== Escherichia coli Hydrogenase 2 maturation protease (hybD) ==

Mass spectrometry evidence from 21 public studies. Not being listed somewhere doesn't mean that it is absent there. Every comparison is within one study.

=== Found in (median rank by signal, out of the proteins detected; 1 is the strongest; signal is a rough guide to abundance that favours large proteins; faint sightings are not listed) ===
• cultured cells | rank 960 of 2000 (18 studies, middle half 720 to 1100)
• cultured cells (Escherichia coli with Escherichia phage hildybeyeler) | rank 1400 of 2400 (1 study)
• biofilm | rank 1600 of 2400 (1 study)

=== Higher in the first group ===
• nitroxoline-resistant mutant M10 vs wild type, in Escherichia coli ATCC 25922 grown to early stationary phase in Mueller-Hinton broth: 1.6-fold (n=4)
• tusA deletion vs wild type, in Escherichia coli BW25113 cells grown anaerobically in LB with nitrate: 2.3-fold (n=3)
• mnmA deletion vs wild type, in Escherichia coli BW25113 cells grown anaerobically in LB with nitrate: 1.6-fold (n=3)

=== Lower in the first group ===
• fur deletion vs wild type, anaerobic growth, in uropathogenic Escherichia coli CFT073 cells grown in MOPS glucose minimal medium: 2.8-fold (n=3)
• aerobic vs anaerobic growth, wild type, in uropathogenic Escherichia coli CFT073 cells grown in MOPS glucose minimal medium: 13-fold (n=3)
• aerobic vs anaerobic growth, wild type, in Escherichia coli K-12 MG1655 cells grown in MOPS glucose minimal medium: 14-fold (n=3)
• nitroxoline-resistant mutant M1 vs wild type, in Escherichia coli ATCC 25922 grown to early stationary phase in Mueller-Hinton broth: 1.5-fold (n=4)
• 2,2'-dipyridyl (iron chelation) vs no chelator, in tusA deletion, in Escherichia coli BW25113 cells grown anaerobically in LB with nitrate: 7.8-fold (n=3)